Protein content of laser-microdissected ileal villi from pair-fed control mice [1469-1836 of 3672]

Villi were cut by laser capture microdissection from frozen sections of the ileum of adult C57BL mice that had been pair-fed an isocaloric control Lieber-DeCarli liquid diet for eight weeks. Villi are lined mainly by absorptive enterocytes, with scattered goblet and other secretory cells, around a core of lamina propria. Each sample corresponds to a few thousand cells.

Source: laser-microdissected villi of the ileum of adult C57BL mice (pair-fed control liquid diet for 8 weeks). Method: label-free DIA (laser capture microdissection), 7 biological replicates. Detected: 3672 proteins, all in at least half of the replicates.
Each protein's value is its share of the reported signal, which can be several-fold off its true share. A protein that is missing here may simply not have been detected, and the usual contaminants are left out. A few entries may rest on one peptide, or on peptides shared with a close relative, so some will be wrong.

| Gene | Protein name | Abundance (ppm) | Found in |
| --- | --- | --- | --- |
| Vamp7 | Vesicle-associated membrane protein 7 | 83 | 7/7 |
| Rabac1 | Prenylated Rab acceptor protein 1 | 83 | 6/7 |
| Rps20 | Small ribosomal subunit protein uS10 | 83 | 7/7 |
| Cct5 | T-complex protein 1 subunit epsilon | 83 | 7/7 |
| Gopc | Golgi-associated PDZ and coiled-coil motif-containing protein | 83 | 7/7 |
| Rbm14 | RNA-binding protein 14 | 83 | 7/7 |
| Uckl1 | Uridine-cytidine kinase-like 1 | 83 | 7/7 |
| Afg3l1 | Mitochondrial inner membrane m-AAA protease component AFG3L1 | 83 | 7/7 |
| Oas1a | 2'-5'-oligoadenylate synthase 1A | 83 | 7/7 |
| Rbm47 | RNA-binding protein 47 | 83 | 7/7 |
| Lrrc7 | Leucine-rich repeat-containing protein 7 | 83 | 7/7 |
| Pigt | GPI-anchor transamidase component PIGT | 83 | 6/7 |
| Acsl3 | Fatty acid CoA ligase Acsl3 | 82 | 7/7 |
| Prkacb | cAMP-dependent protein kinase catalytic subunit beta | 82 | 7/7 |
| Psmb6 | Proteasome subunit beta type-6 | 82 | 7/7 |
| Smad2/Smad3/Smad9 | Mothers against decapentaplegic homolog 2 | 82 | 7/7 |
| Golga5 | Golgin subfamily A member 5 | 82 | 6/7 |
| Comtd1 | Catechol O-methyltransferase domain-containing protein 1 | 82 | 7/7 |
| Ptp4a2 | Protein tyrosine phosphatase type IVA 2 | 82 | 7/7 |
| Acadm | Medium-chain specific acyl-CoA dehydrogenase, mitochondrial | 82 | 7/7 |
| Eln | Elastin | 82 | 7/7 |
| Psmb10 | Proteasome subunit beta type-10 | 82 | 7/7 |
| Vps8 | Vacuolar protein sorting-associated protein 8 homolog | 82 | 7/7 |
| Myh3 | Myosin-3 | 82 | 6/7 |
| Tra2b | Transformer-2 protein homolog beta | 82 | 7/7 |
| Tra2a | Transformer-2 protein homolog alpha | 81 | 7/7 |
| Erbb3 | Receptor tyrosine-protein kinase erbB-3 | 81 | 7/7 |
| Slc66a3 | Solute carrier family 66 member 3 | 81 | 6/7 |
| Timm44 | Mitochondrial import inner membrane translocase subunit TIM44 | 81 | 7/7 |
| Baz1a | Bromodomain adjacent to zinc finger domain protein 1A | 81 | 7/7 |
| Ptrh2 | Peptidyl-tRNA hydrolase 2, mitochondrial | 81 | 7/7 |
| Ctrb1 | Chymotrypsinogen B | 81 | 5/7 |
| Lama3 | Laminin subunit alpha-3 | 81 | 7/7 |
| Safb | Scaffold attachment factor B1 | 81 | 7/7 |
| Ddx50 | ATP-dependent RNA helicase DDX50 | 81 | 7/7 |
| Rock1 | Rho-associated protein kinase 1 | 81 | 7/7 |
| Gpc4 | Glypican-4 | 81 | 7/7 |
| Nat8f5 | Probable N-acetyltransferase family 8 member 5 | 81 | 6/7 |
| Ahcyl2 | Putative adenosylhomocysteinase 3 | 81 | 7/7 |
| Abcf3 | ATP-binding cassette sub-family F member 3 | 80 | 7/7 |
| Gpx2 | Glutathione peroxidase 2 | 80 | 7/7 |
| Ier5 | Immediate early response gene 5 protein | 80 | 6/7 |
| Rab19 | Ras-related protein Rab-19 | 80 | 7/7 |
| Septin5 | Septin-5 | 80 | 6/7 |
| Skt | Sickle tail protein | 80 | 6/7 |
| Sccpdh | Saccharopine dehydrogenase-like oxidoreductase | 80 | 7/7 |
| Snx4 | Sorting nexin-4 | 80 | 7/7 |
| Sigirr | Single Ig IL-1-related receptor | 80 | 6/7 |
| Snx6 | Sorting nexin-6 | 80 | 7/7 |
| Anp32a | Acidic leucine-rich nuclear phosphoprotein 32 family member A | 80 | 7/7 |
| Arhgdia | Rho GDP-dissociation inhibitor 1 | 80 | 7/7 |
| Ahcy | Adenosylhomocysteinase | 80 | 6/7 |
| Usp9x | Ubiquitin carboxyl-terminal hydrolase 9X | 80 | 7/7 |
| Eml4 | Echinoderm microtubule-associated protein-like 4 | 80 | 7/7 |
| Agpat3 | 1-acyl-sn-glycerol-3-phosphate acyltransferase gamma | 80 | 7/7 |
| Ube2j1 | Ubiquitin-conjugating enzyme E2 J1 | 80 | 7/7 |
| Dnajc7 | DnaJ homolog subfamily C member 7 | 79 | 6/7 |
| Pnn | Pinin | 79 | 7/7 |
| Tmem254 | Transmembrane protein 254 | 79 | 7/7 |
| Sri | Sorcin | 79 | 7/7 |
| Cad | Multifunctional protein CAD | 79 | 7/7 |
| Cspg4 | Chondroitin sulfate proteoglycan 4 | 79 | 7/7 |
| Pygb | Glycogen phosphorylase, brain form | 79 | 7/7 |
| Atp5f1d | ATP synthase F(1) complex subunit delta, mitochondrial | 79 | 7/7 |
| Npc1 | NPC intracellular cholesterol transporter 1 | 78 | 6/7 |
| Golga2 | Golgin subfamily A member 2 | 78 | 7/7 |
| Tmprss4 | Transmembrane protease serine 4 | 78 | 6/7 |
| Son | Protein SON | 78 | 7/7 |
| Lta4h | Leukotriene A-4 hydrolase | 78 | 7/7 |
| Ssb | Lupus La protein homolog | 78 | 6/7 |
| Mars1 | Methionine--tRNA ligase, cytoplasmic | 78 | 7/7 |
| Hip1r | Huntingtin-interacting protein 1-related protein | 78 | 6/7 |
| Arfgef2 | Brefeldin A-inhibited guanine nucleotide-exchange protein 2 | 78 | 7/7 |
| Rcc1 | Regulator of chromosome condensation | 78 | 7/7 |
| Ap3d1 | AP-3 complex subunit delta-1 | 78 | 7/7 |
| Stxbp3 | Syntaxin-binding protein 3 | 78 | 7/7 |
| Ptcd3 | Small ribosomal subunit protein mS39 | 78 | 7/7 |
| Fbxo6 | F-box only protein 6 | 78 | 6/7 |
| Dag1 | Dystroglycan 1 | 77 | 7/7 |
| Nat8 | N-acetyltransferase 8 | 77 | 6/7 |
| Ugt2b17 | UDP-glucuronosyltransferase 2B17 | 77 | 7/7 |
| Myo1g | Unconventional myosin-Ig | 77 | 6/7 |
| U2surp | U2 snRNP-associated SURP motif-containing protein | 77 | 7/7 |
| Nccrp1 | F-box only protein 50 | 77 | 6/7 |
| Vps13a | Intermembrane lipid transfer protein VPS13A | 77 | 7/7 |
| Amfr | E3 ubiquitin-protein ligase AMFR | 77 | 6/7 |
| Vps4b | Vacuolar protein sorting-associated protein 4B | 77 | 7/7 |
| Cnpy2 | Protein canopy homolog 2 | 77 | 7/7 |
| Kdsr | 3-ketodihydrosphingosine reductase | 77 | 6/7 |
| U2af1 | Splicing factor U2AF 35 kDa subunit | 76 | 7/7 |
| Prkca | Protein kinase C alpha type | 76 | 7/7 |
| Ahsa1 | Activator of 90 kDa heat shock protein ATPase homolog 1 | 76 | 7/7 |
| Rnasel | 2-5A-dependent ribonuclease | 76 | 7/7 |
| Nup133 | Nuclear pore complex protein Nup133 | 76 | 7/7 |
| Hnrnpdl | Heterogeneous nuclear ribonucleoprotein D-like | 76 | 6/7 |
| Slc30a1 | Proton-coupled zinc antiporter SLC30A1 | 76 | 7/7 |
| Sppl2a | Signal peptide peptidase-like 2A | 76 | 6/7 |
| Gvin1 | Interferon-induced very large GTPase 1 | 76 | 7/7 |
| Pa2g4 | Proliferation-associated protein 2G4 | 76 | 7/7 |
| Pfas | Phosphoribosylformylglycinamidine synthase | 76 | 7/7 |
| Rhbg | Ammonium transporter Rh type B | 76 | 7/7 |
| Spryd7 | SPRY domain-containing protein 7 | 76 | 7/7 |
| Hal | Histidine ammonia-lyase | 76 | 5/7 |
| Efl1 | Elongation factor-like GTPase 1 | 75 | 7/7 |
| Dync1i2 | Cytoplasmic dynein 1 intermediate chain 2 | 75 | 6/7 |
| Pacsin2 | Protein kinase C and casein kinase substrate in neurons protein 2 | 75 | 6/7 |
| Rpl5 | Large ribosomal subunit protein uL18 | 75 | 7/7 |
| Nedd4l | E3 ubiquitin-protein ligase NEDD4-like | 75 | 7/7 |
| Etfb | Electron transfer flavoprotein subunit beta | 75 | 7/7 |
| Dnaja3 | DnaJ homolog subfamily A member 3, mitochondrial | 75 | 7/7 |
| Cdk5rap3 | CDK5 regulatory subunit-associated protein 3 | 75 | 7/7 |
| Rbbp4 | Histone-binding protein RBBP4 | 75 | 7/7 |
| Rabif | Guanine nucleotide exchange factor MSS4 | 75 | 5/7 |
| Lap3 | Cytosol aminopeptidase | 75 | 7/7 |
| Ptp4a1 | Protein tyrosine phosphatase type IVA 1 | 75 | 7/7 |
| Aldh3b1 | Aldehyde dehydrogenase family 3 member B1 | 74 | 7/7 |
| Arg2 | Arginase-2, mitochondrial | 74 | 6/7 |
| Nsf | Vesicle-fusing ATPase | 74 | 7/7 |
| Trir | Telomerase RNA component interacting RNase | 74 | 7/7 |
| Ptdss2 | Phosphatidylserine synthase 2 | 74 | 6/7 |
| Slco2a1 | Solute carrier organic anion transporter family member 2A1 | 74 | 7/7 |
| Arpc5 | Actin-related protein 2/3 complex subunit 5 | 74 | 7/7 |
| Sco2 | Protein SCO2 homolog, mitochondrial | 74 | 7/7 |
| Aldh1a1 | Aldehyde dehydrogenase 1A1 | 74 | 7/7 |
| Pabpn1 | Polyadenylate-binding protein 2 | 74 | 7/7 |
| Mcm3 | DNA replication licensing factor MCM3 | 74 | 7/7 |
| Fn1 | Fibronectin | 74 | 7/7 |
| P01631 | Ig kappa chain V-II region 26-10 | 74 | 7/7 |
| Srrt | Serrate RNA effector molecule homolog | 74 | 7/7 |
| Cox7a2l | Cytochrome c oxidase subunit 7A2-like, mitochondrial | 74 | 6/7 |
| Ppp6r3 | Serine/threonine-protein phosphatase 6 regulatory subunit 3 | 74 | 7/7 |
| Twf1 | Twinfilin-1 | 74 | 7/7 |
| Dera | Deoxyribose-phosphate aldolase | 74 | 7/7 |
| Slc39a4 | Zinc transporter ZIP4 | 74 | 7/7 |
| Alcam | CD166 antigen | 74 | 7/7 |
| Hacd2 | Very-long-chain (3R)-3-hydroxyacyl-CoA dehydratase 2 | 74 | 7/7 |
| Pck2 | Phosphoenolpyruvate carboxykinase [GTP], mitochondrial | 74 | 7/7 |
| Decr2 | Peroxisomal 2,4-dienoyl-CoA reductase [(3E)-enoyl-CoA-producing] | 74 | 6/7 |
| Cct2 | T-complex protein 1 subunit beta | 74 | 7/7 |
| Map7 | Ensconsin | 73 | 6/7 |
| H2-DMb1 | Class II histocompatibility antigen, M beta 1 chain | 73 | 7/7 |
| Acbd3 | Golgi resident protein GCP60 | 73 | 7/7 |
| Myo1b | Unconventional myosin-Ib | 73 | 7/7 |
| Jak1 | Tyrosine-protein kinase JAK1 | 73 | 7/7 |
| Vwa5a | von Willebrand factor A domain-containing protein 5A | 73 | 7/7 |
| Pabpc1 | Polyadenylate-binding protein 1 | 73 | 7/7 |
| Hook1 | Protein Hook homolog 1 | 73 | 6/7 |
| Nars1 | Asparagine--tRNA ligase, cytoplasmic | 73 | 7/7 |
| Taco1 | Translational activator of cytochrome c oxidase 1 | 73 | 5/7 |
| Cdc42bpb | Serine/threonine-protein kinase MRCK beta | 73 | 7/7 |
| Nf1 | Neurofibromin | 73 | 7/7 |
| Septin4 | Septin-4 | 73 | 7/7 |
| Dab2ip | Disabled homolog 2-interacting protein | 73 | 7/7 |
| Timm23 | Mitochondrial import inner membrane translocase subunit Tim23 | 73 | 6/7 |
| Eif3d | Eukaryotic translation initiation factor 3 subunit D | 73 | 7/7 |
| Pdcd10 | Programmed cell death protein 10 | 73 | 7/7 |
| Bag6 | Large proline-rich protein BAG6 | 73 | 6/7 |
| Nup107 | Nuclear pore complex protein Nup107 | 72 | 7/7 |
| Has1 | Hyaluronan synthase 1 | 72 | 7/7 |
| Pex16 | Peroxisomal membrane protein PEX16 | 72 | 7/7 |
| G6pdx | Glucose-6-phosphate 1-dehydrogenase X | 72 | 7/7 |
| Snu13 | NHP2-like protein 1 | 72 | 7/7 |
| Snx3 | Sorting nexin-3 | 72 | 7/7 |
| Akap9 | A-kinase anchor protein 9 | 72 | 7/7 |
| Adck5 | Uncharacterized aarF domain-containing protein kinase 5 | 72 | 7/7 |
| Cyba | Cytochrome b-245 light chain | 72 | 6/7 |
| Papss2 | Bifunctional 3'-phosphoadenosine 5'-phosphosulfate synthase 2 | 72 | 7/7 |
| Naip1 | Baculoviral IAP repeat-containing protein 1a | 71 | 7/7 |
| Lpgat1 | Acyl-CoA:lysophosphatidylglycerol acyltransferase 1 | 71 | 7/7 |
| Rnps1 | RNA-binding protein with serine-rich domain 1 | 71 | 7/7 |
| Serhl | Serine hydrolase-like protein | 71 | 6/7 |
| Nckap1 | Nck-associated protein 1 | 71 | 7/7 |
| Stag2 | Cohesin subunit SA-2 | 71 | 7/7 |
| Hmgcr | 3-hydroxy-3-methylglutaryl-coenzyme A reductase | 71 | 7/7 |
| Cog6 | Conserved oligomeric Golgi complex subunit 6 | 71 | 7/7 |
| Hspa12a | Heat shock 70 kDa protein 12A | 71 | 6/7 |
| Itpk1 | Inositol-tetrakisphosphate 1-kinase | 71 | 6/7 |
| Cbx3 | Chromobox protein homolog 3 | 71 | 6/7 |
| Timm29 | Mitochondrial import inner membrane translocase subunit Tim29 | 71 | 7/7 |
| Cyrib | CYFIP-related Rac1 interactor B | 71 | 7/7 |
| Dennd4c | DENN domain-containing protein 4C | 71 | 7/7 |
| Ecpas | Proteasome adapter and scaffold protein ECM29 | 70 | 7/7 |
| Itm2b | Integral membrane protein 2B | 70 | 7/7 |
| Mtch1 | Mitochondrial carrier homolog 1 | 70 | 7/7 |
| Tomm5 | Mitochondrial import receptor subunit TOM5 homolog | 70 | 7/7 |
| Dnm3 | Dynamin-3 | 70 | 6/7 |
| Elmo1 | Engulfment and cell motility protein 1 | 70 | 7/7 |
| Rab3c | Ras-related protein Rab-3C | 70 | 5/7 |
| Sod2 | Superoxide dismutase [Mn], mitochondrial | 70 | 7/7 |
| Eps15 | Epidermal growth factor receptor substrate 15 | 70 | 7/7 |
| Rhob | Rho-related GTP-binding protein RhoB | 70 | 7/7 |
| Nedd4 | E3 ubiquitin-protein ligase NEDD4 | 70 | 7/7 |
| Dctn2 | Dynactin subunit 2 | 70 | 7/7 |
| Golga7 | Golgin subfamily A member 7 | 70 | 7/7 |
| Chuk | Inhibitor of nuclear factor kappa-B kinase subunit alpha | 70 | 7/7 |
| Capza1 | F-actin-capping protein subunit alpha-1 | 70 | 7/7 |
| Wls | Protein wntless homolog | 70 | 7/7 |
| Dhrs1 | Dehydrogenase/reductase SDR family member 1 | 69 | 7/7 |
| Nr3c1 | Glucocorticoid receptor | 69 | 7/7 |
| Blmh | Bleomycin hydrolase | 69 | 6/7 |
| Rpl35 | Large ribosomal subunit protein uL29 | 69 | 7/7 |
| Mgat4a | Alpha-1,3-mannosyl-glycoprotein 4-beta-N-acetylglucosaminyltransferase A | 69 | 7/7 |
| Naca | Nascent polypeptide-associated complex subunit alpha, muscle-specific form | 69 | 7/7 |
| Ap3m1 | AP-3 complex subunit mu-1 | 69 | 6/7 |
| Efr3a | Protein EFR3 homolog A | 69 | 7/7 |
| Tspan15 | Tetraspanin-15 | 69 | 7/7 |
| Unc45a | Protein unc-45 homolog A | 69 | 7/7 |
| Tagln2 | Transgelin-2 | 69 | 6/7 |
| Timm21 | Mitochondrial import inner membrane translocase subunit Tim21 | 68 | 7/7 |
| Rp2 | Protein XRP2 | 68 | 7/7 |
| Zc3h11a | Zinc finger CCCH domain-containing protein 11A | 68 | 7/7 |
| Dnttip2 | Deoxynucleotidyltransferase terminal-interacting protein 2 | 68 | 7/7 |
| Mtor | Serine/threonine-protein kinase mTOR | 68 | 7/7 |
| Smchd1 | Structural maintenance of chromosomes flexible hinge domain-containing protein 1 | 68 | 7/7 |
| Gng10 | Guanine nucleotide-binding protein G(I)/G(S)/G(O) subunit gamma-10 | 68 | 7/7 |
| Chp2 | Calcineurin B homologous protein 2 | 68 | 7/7 |
| Rock2 | Rho-associated protein kinase 2 | 68 | 7/7 |
| Prkaa1 | 5'-AMP-activated protein kinase catalytic subunit alpha-1 | 68 | 7/7 |
| Cyb5r1 | NADH-cytochrome b5 reductase 1 | 68 | 7/7 |
| Pnkd | Probable thioesterase PNKD | 68 | 7/7 |
| Hmgcs2 | Hydroxymethylglutaryl-CoA synthase, mitochondrial | 68 | 7/7 |
| Atp9a | Probable phospholipid-transporting ATPase IIA | 68 | 7/7 |
| Hsd17b7 | 3-keto-steroid reductase/17-beta-hydroxysteroid dehydrogenase 7 | 68 | 7/7 |
| Hspa4 | Heat shock 70 kDa protein 4 | 68 | 7/7 |
| Sltm | SAFB-like transcription modulator | 68 | 7/7 |
| Odr4 | Protein odr-4 homolog | 68 | 6/7 |
| Dhodh | Dihydroorotate dehydrogenase (quinone), mitochondrial | 68 | 7/7 |
| Tpp2 | Tripeptidyl-peptidase 2 | 68 | 7/7 |
| Baz1b | Tyrosine-protein kinase BAZ1B | 68 | 7/7 |
| Tdrd7 | Tudor domain-containing protein 7 | 68 | 7/7 |
| Ythdc2 | 3'-5' RNA helicase YTHDC2 | 67 | 7/7 |
| Rrp1 | Ribosomal RNA processing protein 1 homolog A | 67 | 7/7 |
| Mrpl12 | Large ribosomal subunit protein bL12m | 67 | 7/7 |
| Enpp4 | Bis(5'-adenosyl)-triphosphatase enpp4 | 67 | 7/7 |
| Krtcap2 | Dolichyl-diphosphooligosaccharide--protein glycosyltransferase subunit KCP2 | 67 | 7/7 |
| Ifi35 | Interferon-induced 35 kDa protein homolog | 67 | 6/7 |
| Pef1 | Peflin | 67 | 7/7 |
| Eif4g2 | Eukaryotic translation initiation factor 4 gamma 2 | 67 | 7/7 |
| Kif1c | Kinesin-like protein KIF1C | 67 | 7/7 |
| Srsf6 | Serine/arginine-rich splicing factor 6 | 66 | 7/7 |
| Fam83h | Protein FAM83H | 66 | 6/7 |
| Dars1 | Aspartate--tRNA ligase, cytoplasmic | 66 | 7/7 |
| Itprid2 | Protein ITPRID2 | 66 | 7/7 |
| Card19 | Caspase recruitment domain-containing protein 19 | 66 | 7/7 |
| Grk3 | G protein-coupled receptor kinase 3 | 66 | 7/7 |
| Atp11b | Phospholipid-transporting ATPase IF | 66 | 7/7 |
| Nme3 | Nucleoside diphosphate kinase 3 | 66 | 5/7 |
| Golga4 | Golgin subfamily A member 4 | 66 | 7/7 |
| Dmrtc2 | Doublesex- and mab-3-related transcription factor C2 | 66 | 7/7 |
| Asph | Aspartyl/asparaginyl beta-hydroxylase | 66 | 6/7 |
| Cldn15 | Claudin-15 | 66 | 7/7 |
| Hnrnpa1 | Heterogeneous nuclear ribonucleoprotein A1 | 66 | 7/7 |
| Chmp4b | Charged multivesicular body protein 4b | 66 | 7/7 |
| Abr | Active breakpoint cluster region-related protein | 66 | 6/7 |
| Q6PIU9 | Uncharacterized protein FLJ45252 homolog | 66 | 7/7 |
| Tm6sf2 | Transmembrane 6 superfamily member 2 | 66 | 7/7 |
| Lims1 | LIM and senescent cell antigen-like-containing domain protein 1 | 66 | 7/7 |
| Prp4k | Serine/threonine-protein kinase PRP4 homolog | 65 | 7/7 |
| Nelfcd | Negative elongation factor D | 65 | 7/7 |
| Kmt2d | Histone-lysine N-methyltransferase 2D | 65 | 6/7 |
| Psmd4 | 26S proteasome non-ATPase regulatory subunit 4 | 65 | 7/7 |
| Hsph1 | Heat shock protein 105 kDa | 65 | 6/7 |
| Ckb | Creatine kinase B-type | 65 | 7/7 |
| Exoc3 | Exocyst complex component 3 | 65 | 7/7 |
| Sec23a | Protein transport protein Sec23A | 65 | 7/7 |
| Rad50 | DNA repair protein RAD50 | 65 | 7/7 |
| Prpf6 | Pre-mRNA-processing factor 6 | 65 | 7/7 |
| Mccc1 | Methylcrotonoyl-CoA carboxylase subunit alpha, mitochondrial | 65 | 7/7 |
| Flnc | Filamin-C | 64 | 7/7 |
| Eci2 | Enoyl-CoA delta isomerase 2 | 64 | 6/7 |
| Timm13 | Mitochondrial import inner membrane translocase subunit Tim13 | 64 | 6/7 |
| Ints3 | Integrator complex subunit 3 | 64 | 6/7 |
| Akap13 | A-kinase anchor protein 13 | 64 | 7/7 |
| Snrpa1 | U2 small nuclear ribonucleoprotein A' | 64 | 7/7 |
| Txndc17 | Thioredoxin domain-containing protein 17 | 64 | 7/7 |
| Fcsk | L-fucose kinase | 64 | 7/7 |
| Stim2 | Stromal interaction molecule 2 | 64 | 7/7 |
| Akr1a1 | Aldo-keto reductase family 1 member A1 | 64 | 6/7 |
| Map3k9 | Mitogen-activated protein kinase kinase kinase 9 | 64 | 7/7 |
| Slc38a8 | Solute carrier family 38 member 8 | 64 | 7/7 |
| Eif3f | Eukaryotic translation initiation factor 3 subunit F | 64 | 7/7 |
| Lgals9 | Galectin-9 | 64 | 7/7 |
| Dnm1 | Dynamin-1 | 64 | 6/7 |
| Pde4dip | Myomegalin | 64 | 7/7 |
| Ktn1 | Kinectin | 64 | 7/7 |
| Anp32b | Acidic leucine-rich nuclear phosphoprotein 32 family member B | 63 | 5/7 |
| Fundc2 | FUN14 domain-containing protein 2 | 63 | 7/7 |
| C2cd2l | Phospholipid transfer protein C2CD2L | 63 | 7/7 |
| Agrn | Agrin | 63 | 7/7 |
| Malrd1 | MAM and LDL-receptor class A domain-containing protein 1 | 63 | 6/7 |
| Eif4b | Eukaryotic translation initiation factor 4B | 63 | 7/7 |
| Hcfc1 | Host cell factor 1 | 63 | 7/7 |
| Tmem115 | Transmembrane protein 115 | 63 | 6/7 |
| Otc | Ornithine transcarbamylase, mitochondrial | 63 | 6/7 |
| Aaas | Aladin | 63 | 7/7 |
| Vip | VIP peptides | 63 | 7/7 |
| Sbds | Ribosome maturation protein SBDS | 63 | 6/7 |
| Zcchc8 | Zinc finger CCHC domain-containing protein 8 | 63 | 6/7 |
| Dysf | Dysferlin | 63 | 6/7 |
| Ephx2 | Bifunctional epoxide hydrolase 2 | 62 | 7/7 |
| Nipsnap2 | Protein NipSnap homolog 2 | 62 | 7/7 |
| Pdhb | Pyruvate dehydrogenase E1 component subunit beta, mitochondrial | 62 | 7/7 |
| Inpp5f | Phosphatidylinositide phosphatase SAC2 | 62 | 7/7 |
| Insr | Insulin receptor | 62 | 7/7 |
| Epx | Eosinophil peroxidase | 62 | 7/7 |
| Timm22 | Mitochondrial import inner membrane translocase subunit Tim22 | 62 | 7/7 |
| Ctr9 | RNA polymerase-associated protein CTR9 homolog | 62 | 6/7 |
| Ankfy1 | Rabankyrin-5 | 62 | 7/7 |
| Hk2 | Hexokinase-2 | 62 | 7/7 |
| Abcg8 | ATP-binding cassette sub-family G member 8 | 62 | 6/7 |
| Gpx1 | Glutathione peroxidase 1 | 62 | 7/7 |
| Ceacam1 | Cell adhesion molecule CEACAM1 | 62 | 7/7 |
| Sin3a | Paired amphipathic helix protein Sin3a | 62 | 7/7 |
| Spag9 | C-Jun-amino-terminal kinase-interacting protein 4 | 62 | 7/7 |
| Tpd52l2 | Tumor protein D54 | 61 | 7/7 |
| Las1l | Ribosomal biogenesis protein LAS1L | 61 | 7/7 |
| Git1 | ARF GTPase-activating protein GIT1 | 61 | 7/7 |
| Syncrip | Heterogeneous nuclear ribonucleoprotein Q | 61 | 7/7 |
| Ppic | Peptidyl-prolyl cis-trans isomerase C | 61 | 5/7 |
| Fdps | Farnesyl pyrophosphate synthase | 61 | 5/7 |
| Grtp1 | Growth hormone-regulated TBC protein 1 | 61 | 7/7 |
| Trim25 | E3 ubiquitin/ISG15 ligase TRIM25 | 61 | 7/7 |
| Ncbp1 | Nuclear cap-binding protein subunit 1 | 61 | 6/7 |
| Vps18 | Vacuolar protein sorting-associated protein 18 homolog | 61 | 7/7 |
| Polr2c | DNA-directed RNA polymerase II subunit RPB3 | 61 | 7/7 |
| Irak4 | Interleukin-1 receptor-associated kinase 4 | 61 | 7/7 |
| Abcb8 | Mitochondrial potassium channel ATP-binding subunit | 61 | 6/7 |
| Dcn | Decorin | 61 | 7/7 |
| Rnf185 | E3 ubiquitin-protein ligase RNF185 | 61 | 7/7 |
| Mapre1 | Microtubule-associated protein RP/EB family member 1 | 61 | 6/7 |
| Sf3a3 | Splicing factor 3A subunit 3 | 61 | 7/7 |
| Trim56 | E3 ubiquitin-protein ligase TRIM56 | 61 | 7/7 |
| Gsdma | Gasdermin-A | 61 | 4/7 |
| Gramd2b | GRAM domain-containing protein 2B | 61 | 7/7 |
| Abcf1 | ATP-binding cassette sub-family F member 1 | 61 | 7/7 |
| Zyx | Zyxin | 61 | 6/7 |
| Q9D7E4 | UPF0449 protein C19orf25 homolog | 60 | 6/7 |
| Cryl1 | Lambda-crystallin homolog | 60 | 6/7 |
| Prkcd | Protein kinase C delta type | 60 | 7/7 |
| Cog7 | Conserved oligomeric Golgi complex subunit 7 | 60 | 7/7 |
| Eps8l3 | Epidermal growth factor receptor kinase substrate 8-like protein 3 | 60 | 7/7 |
| Stk25 | Serine/threonine-protein kinase 25 | 60 | 6/7 |
| Spr | Sepiapterin reductase | 60 | 7/7 |
| Got1 | Aspartate aminotransferase, cytoplasmic | 60 | 7/7 |
| Exoc7 | Exocyst complex component 7 | 60 | 7/7 |
| Slc30a5 | Proton-coupled zinc antiporter SLC30A5 | 60 | 6/7 |
| Itgb3 | Integrin beta-3 | 60 | 7/7 |
| Rabl3 | Rab-like protein 3 | 60 | 7/7 |
| Ldah | Lipid droplet-associated hydrolase | 60 | 6/7 |
| Mtfp1 | Mitochondrial fission process protein 1 | 60 | 7/7 |
| Ddrgk1 | DDRGK domain-containing protein 1 | 60 | 7/7 |
| Cacna2d1 | Voltage-dependent calcium channel subunit alpha-2/delta-1 | 60 | 7/7 |
| Itga9 | Integrin alpha-9 | 60 | 7/7 |
| Tmcc3 | Transmembrane and coiled-coil domain protein 3 | 60 | 7/7 |
| Slc7a5 | Large neutral amino acids transporter small subunit 1 | 59 | 5/7 |
| Glrx | Glutaredoxin-1 | 59 | 6/7 |
| Vps26a | Vacuolar protein sorting-associated protein 26A | 59 | 7/7 |
| Thoc2 | THO complex subunit 2 | 59 | 7/7 |
| Clip2 | CAP-Gly domain-containing linker protein 2 | 59 | 7/7 |
| Hck | Tyrosine-protein kinase HCK | 59 | 7/7 |
| Cdcp1 | CUB domain-containing protein 1 | 59 | 7/7 |
| Golt1b | Vesicle transport protein GOT1B | 59 | 7/7 |
| Ddx10 | Probable ATP-dependent RNA helicase DDX10 | 59 | 6/7 |
| Oxsr1 | Serine/threonine-protein kinase OSR1 | 59 | 7/7 |
| Psma3 | Proteasome subunit alpha type-3 | 59 | 7/7 |
| Stx5 | Syntaxin-5 | 59 | 7/7 |
| Golt1a | Vesicle transport protein GOT1A | 59 | 7/7 |
| Clrn3 | Clarin-3 | 59 | 7/7 |